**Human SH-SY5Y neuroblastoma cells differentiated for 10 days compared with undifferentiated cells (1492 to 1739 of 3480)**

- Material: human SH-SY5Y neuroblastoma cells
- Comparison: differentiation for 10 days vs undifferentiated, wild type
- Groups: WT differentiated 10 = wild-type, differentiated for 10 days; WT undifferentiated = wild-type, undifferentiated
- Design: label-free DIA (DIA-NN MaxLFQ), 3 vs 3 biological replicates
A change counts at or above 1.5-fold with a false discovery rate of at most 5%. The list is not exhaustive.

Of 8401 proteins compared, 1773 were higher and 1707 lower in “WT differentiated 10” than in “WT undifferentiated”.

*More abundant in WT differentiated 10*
Symbol	Protein id	Protein	Factor	Same direction in
ECI2	O75521	Enoyl-CoA delta isomerase 2	2.1×	3/3
MIX23	Q4VC31	Protein MIX23	2.1×	3/3
TMEM65	Q6PI78	Transmembrane protein 65	2.1×	3/3
MGST3	O14880	Glutathione S-transferase 3, mitochondrial	2.1×	3/3
SLC30A1	Q9Y6M5	Proton-coupled zinc antiporter SLC30A1	2.1×	3/3
CAPN5	O15484	Calpain-5	2.1×	3/3
ATP9B	O43861	Probable phospholipid-transporting ATPase IIB	2.1×	3/3
ARMC10	Q8N2F6	Armadillo repeat-containing protein 10	2.1×	3/3
SLC25A20	O43772	Mitochondrial carnitine/acylcarnitine carrier protein	2.1×	3/3
MCOLN1	Q9GZU1	Mucolipin-1	2.1×	3/3
FRRS1L	Q9P0K9	DOMON domain-containing protein FRRS1L	2.1×	3/3
GSR	P00390	Glutathione reductase, mitochondrial	2.1×	3/3
UCHL3	P15374	Ubiquitin carboxyl-terminal hydrolase isozyme L3	2.1×	3/3
MRPL12	P52815	Large ribosomal subunit protein bL12m	2.1×	3/3
YBEY	P58557	Endoribonuclease YbeY	2.1×	3/3
COA3	Q9Y2R0	Cytochrome c oxidase assembly factor 3 homolog, mitochondrial	2.1×	3/3
UNG	P13051	Uracil-DNA glycosylase	2.1×	3/3
IDH3A	P50213	Isocitrate dehydrogenase [NAD] subunit alpha, mitochondrial	2.1×	3/3
LHPP	Q9H008	Phospholysine phosphohistidine inorganic pyrophosphate phosphatase	2.1×	3/3
CYBRD1	Q53TN4	Plasma membrane ascorbate-dependent reductase CYBRD1	2.1×	3/3
REEP5	Q00765	Receptor expression-enhancing protein 5	2.1×	3/3
G6PD	P11413	Glucose-6-phosphate 1-dehydrogenase	2.1×	3/3
CRYL1	Q9Y2S2	Lambda-crystallin homolog	2.1×	3/3
RTN4IP1	Q8WWV3	NAD(P)H oxidoreductase RTN4IP1, mitochondrial	2.1×	3/3
NME6	O75414	Nucleoside diphosphate kinase 6	2.1×	3/3
GFM2	Q969S9	Ribosome-releasing factor 2, mitochondrial	2.1×	3/3
KIAA1191	Q96A73	Putative monooxygenase p33MONOX	2.1×	3/3
IFI16	Q16666	Gamma-interferon-inducible protein 16	2.1×	3/3
FAM162A	Q96A26	Protein FAM162A	2.1×	3/3
RRAGA	Q7L523	Ras-related GTP-binding protein A	2.1×	3/3
M6PR	P20645	Cation-dependent mannose-6-phosphate receptor	2.1×	3/3
TIMP2	P16035	Metalloproteinase inhibitor 2	2.1×	3/3
PDHX	O00330	Pyruvate dehydrogenase protein X component, mitochondrial	2.1×	3/3
NDUFS3	O75489	NADH dehydrogenase [ubiquinone] iron-sulfur protein 3, mitochondrial	2.1×	3/3
NDUFAF3	Q9BU61	NADH dehydrogenase [ubiquinone] 1 alpha subcomplex assembly factor 3	2.1×	3/3
PON2	Q15165	Serum paraoxonase/arylesterase 2	2.1×	3/3
DHRS7B	Q6IAN0	Dehydrogenase/reductase SDR family member 7B	2.1×	3/3
MYO1E	Q12965	Unconventional myosin-Ie	2.1×	3/3
SORT1	Q99523	Sortilin	2.1×	3/3
PLTP	P55058	Phospholipid transfer protein	2.1×	3/3
TPM3	P06753	Tropomyosin alpha-3 chain	2.1×	3/3
SLC30A7	Q8NEW0	Zinc transporter 7	2.1×	3/3
SUCLG2	Q96I99	Succinate--CoA ligase [GDP-forming] subunit beta, mitochondrial	2.1×	3/3
FAM169A	Q9Y6X4	Soluble lamin-associated protein of 75 kDa	2.1×	3/3
SAMD9	Q5K651	Sterile alpha motif domain-containing protein 9	2.1×	3/3
SLC25A13	Q9UJS0	Electrogenic aspartate/glutamate antiporter SLC25A13, mitochondrial	2.1×	3/3
GLTP	Q9NZD2	Glycolipid transfer protein	2.1×	3/3
PEPD	P12955	Xaa-Pro dipeptidase	2.1×	3/3
PRNP	P04156	Major prion protein	2.1×	3/3
ATP6V0A1	Q93050	V-type proton ATPase 116 kDa subunit a 1	2.1×	3/3
ABCB6	Q9NP58	ATP-binding cassette sub-family B member 6	2.1×	3/3
FAM177A1	Q8N128	Protein FAM177A1	2.1×	3/3
SARDH	Q9UL12	Sarcosine dehydrogenase, mitochondrial	2.1×	3/3
NDUFAF7	Q7L592	Protein arginine methyltransferase NDUFAF7, mitochondrial	2.1×	3/3
NDUFAF6	Q330K2	NADH dehydrogenase (ubiquinone) complex I, assembly factor 6	2.1×	3/3
OGFOD3	Q6PK18	2-oxoglutarate and iron-dependent oxygenase domain-containing protein 3	2.1×	3/3
LAMTOR4	Q0VGL1	Ragulator complex protein LAMTOR4	2.1×	3/3
TSPAN14	Q8NG11	Tetraspanin-14	2.1×	3/3
NELL2	Q99435	Protein kinase C-binding protein NELL2	2.1×	3/3
CPT2	P23786	Carnitine O-palmitoyltransferase 2, mitochondrial	2.1×	3/3
PCMTD1	Q96MG8	Protein-L-isoaspartate O-methyltransferase domain-containing protein 1	2.1×	3/3
UBXN4	Q92575	UBX domain-containing protein 4	2.1×	3/3
HSPE1	P61604	10 kDa heat shock protein, mitochondrial	2.1×	3/3
OGA	O60502	Protein O-GlcNAcase	2.1×	3/3
CYP4X1	Q8N118	Cytochrome P450 4X1	2.1×	3/3
MAPRE2	Q15555	Microtubule-associated protein RP/EB family member 2	2.1×	3/3
PDLIM3	Q53GG5	PDZ and LIM domain protein 3	2.1×	3/3
SUCLG1	P53597	Succinate--CoA ligase [ADP/GDP-forming] subunit alpha, mitochondrial	2×	3/3
STAC	Q99469	SH3 and cysteine-rich domain-containing protein	2×	3/3
RETREG2	Q8NC44	Reticulophagy regulator 2	2×	3/3
UCHL1	P09936	Ubiquitin carboxyl-terminal hydrolase isozyme L1	2×	3/3
SNCA	P37840	Alpha-synuclein	2×	3/3
ITGAV	P06756	Integrin alpha-V	2×	3/3
BDH2	Q9BUT1	Dehydrogenase/reductase SDR family member 6	2×	3/3
BORCS5	Q969J3	BLOC-1-related complex subunit 5	2×	3/3
ABAT	P80404	4-aminobutyrate aminotransferase, mitochondrial	2×	3/3
SLC39A11	Q8N1S5	Zinc transporter ZIP11	2×	3/3
OGDH	Q02218	2-oxoglutarate dehydrogenase complex component E1	2×	3/3
SLC25A16	P16260	Solute carrier family 25 member 16	2×	3/3
DNAJC19	Q96DA6	Mitochondrial import inner membrane translocase subunit TIM14	2×	3/3
AGTRAP	Q6RW13	Type-1 angiotensin II receptor-associated protein	2×	3/3
ACOT9	Q9Y305	Acyl-coenzyme A thioesterase 9, mitochondrial	2×	3/3
BCLAF3	A2AJT9	BCLAF1 and THRAP3 family member 3	2×	3/3
DYRK1B	Q9Y463	Dual specificity tyrosine-phosphorylation-regulated kinase 1B	2×	3/3
MATN2	O00339	Matrilin-2	2×	3/3
SLC38A9	Q8NBW4	Neutral amino acid transporter 9	2×	3/3
RMDN1	Q96DB5	Regulator of microtubule dynamics protein 1	2×	3/3
GBP1	P32455	Guanylate-binding protein 1	2×	3/3
CTBS	Q01459	Di-N-acetylchitobiase	2×	3/3
TSC1	Q92574	Hamartin	2×	3/3
UBE2L6	O14933	Ubiquitin/ISG15-conjugating enzyme E2 L6	2×	3/3
TTYH3	Q9C0H2	Protein tweety homolog 3	2×	3/3
DAB2	P98082	Disabled homolog 2	2×	3/3
CPT1C	Q8TCG5	Palmitoyl thioesterase CPT1C	2×	3/3
TAPT1	Q6NXT6	Transmembrane anterior posterior transformation protein 1 homolog	2×	3/3
LETM1	O95202	Mitochondrial proton/calcium exchanger protein	2×	3/3
PVR	P15151	Poliovirus receptor	2×	3/3
PTGFRN	Q9P2B2	Prostaglandin F2 receptor negative regulator	2×	3/3
CASK	O14936	Peripheral plasma membrane protein CASK	2×	3/3
F11R	Q9Y624	Junctional adhesion molecule A	2×	3/3
TMEM119	Q4V9L6	Transmembrane protein 119	2×	3/3
DPP7	Q9UHL4	Dipeptidyl peptidase 2	2×	3/3
HADHB	P55084	Trifunctional enzyme subunit beta, mitochondrial	2×	3/3
MCL1	Q07820	Induced myeloid leukemia cell differentiation protein Mcl-1	2×	3/3
MTX1	Q13505	Metaxin-1	2×	3/3
MAIP1	Q8WWC4	m-AAA protease-interacting protein 1, mitochondrial	2×	3/3
PTGR3	Q8N4Q0	Prostaglandin reductase 3	2×	3/3
ABCD4	O14678	Lysosomal cobalamin transporter ABCD4	2×	3/3
GARS1	P41250	Glycine--tRNA ligase	2×	3/3
RUSF1	Q96GQ5	RUS family member 1	2×	3/3
ERP44	Q9BS26	Endoplasmic reticulum resident protein 44	2×	3/3
ADSS1	Q8N142	Adenylosuccinate synthetase isozyme 1	2×	3/3
GFER	P55789	FAD-linked sulfhydryl oxidase ALR	2×	3/3
PML	P29590	Protein PML	2×	3/3
AHCYL2	Q96HN2	Adenosylhomocysteinase 3	2×	3/3
SPG21	Q9NZD8	Maspardin	2×	3/3
FTL	P02792	Ferritin light chain	2×	3/3
ATP5PF	P18859	ATP synthase peripheral stalk subunit F6, mitochondrial	2×	3/3
B3GNTL1	Q67FW5	Queuosine-tRNA galactosyltransferase	2×	3/3
ZFYVE26	Q68DK2	Zinc finger FYVE domain-containing protein 26	2×	3/3
CRELD1	Q96HD1	Protein disulfide isomerase CRELD1	2×	3/3
P2RX4	Q99571	P2X purinoceptor 4	2×	3/3
SLC35A3	Q9Y2D2	UDP-N-acetylglucosamine transporter	2×	3/3
ATL1	Q8WXF7	Atlastin-1	2×	3/3

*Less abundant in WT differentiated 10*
Symbol	Protein id	Description	Factor	Same direction in
FBXO11	Q86XK2	F-box only protein 11	2.1×	3/3
PATZ1	Q9HBE1	POZ-, AT hook-, and zinc finger-containing protein 1	2.1×	3/3
NAB2	Q15742	NGFI-A-binding protein 2	2.1×	3/3
ILKAP	Q9H0C8	Integrin-linked kinase-associated serine/threonine phosphatase 2C	2.1×	3/3
PAPSS2	O95340	Bifunctional 3'-phosphoadenosine 5'-phosphosulfate synthase 2	2.1×	3/3
CEP350	Q5VT06	Centrosome-associated protein 350	2.1×	3/3
ARL6IP6	Q8N6S5	ADP-ribosylation factor-like protein 6-interacting protein 6	2.1×	3/3
C9orf78	Q9NZ63	Splicing factor C9orf78	2.1×	3/3
NFIC	P08651	Nuclear factor 1 C-type	2×	3/3
PPP2R5E	Q16537	Serine/threonine-protein phosphatase 2A 56 kDa regulatory subunit epsilon isoform	2×	3/3
KMT2A	Q03164	Histone-lysine N-methyltransferase 2A	2×	3/3
NSMCE3	Q96MG7	Non-structural maintenance of chromosomes element 3 homolog	2×	3/3
CYTH3	O43739	Cytohesin-3	2×	3/3
RBPJ	Q06330	Recombining binding protein suppressor of hairless	2×	3/3
NAF1	Q96HR8	H/ACA ribonucleoprotein complex non-core subunit NAF1	2×	3/3
CCDC85A	Q96PX6	Coiled-coil domain-containing protein 85A	2×	3/3
B3GALT6	Q96L58	Beta-1,3-galactosyltransferase 6	2×	3/3
COL6A2	P12110	Collagen alpha-2(VI) chain	2×	3/3
ERAL1	O75616	GTPase Era, mitochondrial	2×	3/3
KDM1A	O60341	Lysine-specific histone demethylase 1A	2×	3/3
MAN1A1	P33908	Mannosyl-oligosaccharide 1,2-alpha-mannosidase IA	2×	3/3
KANSL3	Q9P2N6	KAT8 regulatory NSL complex subunit 3	2×	3/3
CEP192	Q8TEP8	Centrosomal protein of 192 kDa	2×	3/3
RAVER1	Q8IY67	Ribonucleoprotein PTB-binding 1	2×	3/3
COL2A1	P02458	Collagen alpha-1(II) chain	2×	3/3
RASA4	O43374	Ras GTPase-activating protein 4	2×	3/3
RNF169	Q8NCN4	E3 ubiquitin-protein ligase RNF169	2×	3/3
PRR12	Q9ULL5	Proline-rich protein 12	2×	3/3
JADE2	Q9NQC1	E3 ubiquitin-protein ligase Jade-2	2×	2/2
CREBBP	Q92793	CREB-binding protein	2×	3/3
CRYAB	P02511	Alpha-crystallin B chain	2×	3/3
PPP2R5C	Q13362	Serine/threonine-protein phosphatase 2A 56 kDa regulatory subunit gamma isoform	2×	3/3
TTC31	Q49AM3	Tetratricopeptide repeat protein 31	2×	3/3
ZNF362	Q5T0B9	Zinc finger protein 362	2×	3/3
PTOV1	Q86YD1	Prostate tumor-overexpressed gene 1 protein	2×	3/3
CAVIN3	Q969G5	Caveolae-associated protein 3	2×	3/3
VCAN	P13611	Versican core protein	2×	3/3
HAND2	P61296	Heart- and neural crest derivatives-expressed protein 2	2×	2/2
COX7A2	P14406	Cytochrome c oxidase subunit 7A2, mitochondrial	2×	3/3
KLF16	Q9BXK1	Krueppel-like factor 16	2×	3/3
ORC2	Q13416	Origin recognition complex subunit 2	2×	3/3
TMA16	Q96EY4	Translation machinery-associated protein 16	2×	3/3
UNK	Q9C0B0	RING finger protein unkempt homolog	2×	3/3
TULP3	O75386	Tubby-related protein 3	2×	3/3
TUFT1	Q9NNX1	Tuftelin	2×	3/3
MAGI3	Q5TCQ9	Membrane-associated guanylate kinase, WW and PDZ domain-containing protein 3	2×	3/3
PPP4R3B	Q5MIZ7	Serine/threonine-protein phosphatase 4 regulatory subunit 3B	2×	3/3
LSM14B	Q9BX40	Protein LSM14 homolog B	2×	3/3
RPS6KA4	O75676	Ribosomal protein S6 kinase alpha-4	2×	3/3
HPF1	Q9NWY4	Histone PARylation factor 1	2×	3/3
SELENOS	Q9BQE4	Selenoprotein S	2×	3/3
CDK14	O94921	Cyclin-dependent kinase 14	2×	3/3
CWF19L2	Q2TBE0	CWF19-like protein 2	2×	3/3
RAD51B	O15315	DNA repair protein RAD51 homolog 2	2×	3/3
SATB1	Q01826	DNA-binding protein SATB1	2×	3/3
ORC5	O43913	Origin recognition complex subunit 5	2×	3/3
SYDE1	Q6ZW31	Rho GTPase-activating protein SYDE1	2×	3/3
PCLO	Q9Y6V0	Protein piccolo	2×	3/3
TACC2	O95359	Transforming acidic coiled-coil-containing protein 2	2×	3/3
TNRC18	O15417	Trinucleotide repeat-containing gene 18 protein	2×	3/3
KANSL2	Q9H9L4	KAT8 regulatory NSL complex subunit 2	2×	3/3
AS3MT	Q9HBK9	Arsenite methyltransferase	2×	3/3
PLIN2	Q99541	Perilipin-2	2×	3/3
FAM193A	P78312	Protein FAM193A	2×	3/3
ZNF593	O00488	Zinc finger protein 593	2×	3/3
DPYSL3	Q14195	Dihydropyrimidinase-related protein 3	2×	3/3
SH3RF3	Q8TEJ3	E3 ubiquitin-protein ligase SH3RF3	2×	2/2
CBFB	Q13951	Core-binding factor subunit beta	2×	3/3
TWIST1	Q15672	Twist-related protein 1	2×	3/3
NDUFA11	Q86Y39	NADH dehydrogenase [ubiquinone] 1 alpha subcomplex subunit 11	2×	3/3
NSMCE1	Q8WV22	Non-structural maintenance of chromosomes element 1 homolog	2×	3/3
CORO1C	Q9ULV4	Coronin-1C	2×	3/3
CDC27	P30260	Cell division cycle protein 27 homolog	2×	3/3
RTF2	Q9BY42	Replication termination factor 2	2×	3/3
LMNB1	P20700	Lamin-B1	2×	3/3
KBTBD7	Q8WVZ9	Kelch repeat and BTB domain-containing protein 7	2×	3/3
PCM1	Q15154	Pericentriolar material 1 protein	2×	3/3
CCDC85C	A6NKD9	Coiled-coil domain-containing protein 85C	2×	3/3
RLIM	Q9NVW2	E3 ubiquitin-protein ligase RLIM	2×	2/2
TP53BP2	Q13625	Apoptosis-stimulating of p53 protein 2	2×	3/3
THAP4	Q8WY91	Peroxynitrite isomerase THAP4	2×	3/3
SUMO3	P55854	Small ubiquitin-related modifier 3	2×	3/3
ZNF106	Q9H2Y7	Zinc finger protein 106	2×	3/3
POGK	Q9P215	Pogo transposable element with KRAB domain	2×	3/3
LRWD1	Q9UFC0	Leucine-rich repeat and WD repeat-containing protein 1	2×	3/3
DDX21	Q9NR30	Nucleolar RNA helicase 2	2×	3/3
SPIN1	Q9Y657	Spindlin-1	2×	3/3
TOMM34	Q15785	Mitochondrial import receptor subunit TOM34	2×	3/3
PRKAR1B	P31321	cAMP-dependent protein kinase type I-beta regulatory subunit	2×	3/3
MBD6	Q96DN6	Methyl-CpG-binding domain protein 6	2×	3/3
GPT2	Q8TD30	Alanine aminotransferase 2	2×	3/3
MCRS1	Q96EZ8	Microspherule protein 1	2×	3/3
STK4	Q13043	Serine/threonine-protein kinase 4	2×	3/3
ZDHHC6	Q9H6R6	Palmitoyltransferase ZDHHC6	2×	3/3
MEN1	O00255	Menin	2×	3/3
LCMT2	O60294	tRNA wybutosine-synthesizing protein 4	2×	3/3
KALRN	O60229	Kalirin	2×	3/3
ANAPC7	Q9UJX3	Anaphase-promoting complex subunit 7	2×	3/3
ALKBH5	Q6P6C2	RNA demethylase ALKBH5	2×	3/3
GNB4	Q9HAV0	Guanine nucleotide-binding protein subunit beta-4	2×	3/3
FAM110B	Q8TC76	Protein FAM110B	1.9×	3/3
FLI1	Q01543	Friend leukemia integration 1 transcription factor	1.9×	3/3
FBLIM1	Q8WUP2	Filamin-binding LIM protein 1	1.9×	3/3
CBX5	P45973	Chromobox protein homolog 5	1.9×	3/3
EVL	Q9UI08	Ena/VASP-like protein	1.9×	3/3
USP11	P51784	Ubiquitin carboxyl-terminal hydrolase 11	1.9×	3/3
NRF1	Q16656	Nuclear respiratory factor 1	1.9×	3/3
ANP32E	Q9BTT0	Acidic leucine-rich nuclear phosphoprotein 32 family member E	1.9×	3/3
LRRC58	Q96CX6	Leucine-rich repeat-containing protein 58	1.9×	3/3
JMJD1C	Q15652	Probable JmjC domain-containing histone demethylation protein 2C	1.9×	3/3
NEDD9	Q14511	Enhancer of filamentation 1	1.9×	3/3
TWSG1	Q9GZX9	Twisted gastrulation protein homolog 1	1.9×	3/3
LCORL	Q8N3X6	Ligand-dependent nuclear receptor corepressor-like protein	1.9×	3/3
NDUFB7	P17568	NADH dehydrogenase [ubiquinone] 1 beta subcomplex subunit 7	1.9×	3/3
RCC2	Q9P258	Protein RCC2	1.9×	3/3
RC3H2	Q9HBD1	Roquin-2	1.9×	3/3
CDK5RAP2	Q96SN8	CDK5 regulatory subunit-associated protein 2	1.9×	3/3
RCCD1	A6NED2	RCC1 domain-containing protein 1	1.9×	3/3
ABRAXAS1	Q6UWZ7	BRCA1-A complex subunit Abraxas 1	1.9×	3/3
PUS7L	Q9H0K6	Pseudouridylate synthase PUS7L	1.9×	3/3
PRKD3	O94806	Serine/threonine-protein kinase D3	1.9×	3/3
NUP50	Q9UKX7	Nuclear pore complex protein Nup50	1.9×	3/3
SAC3D1	A6NKF1	SAC3 domain-containing protein 1	1.9×	3/3
TFAM	Q00059	Transcription factor A, mitochondrial	1.9×	3/3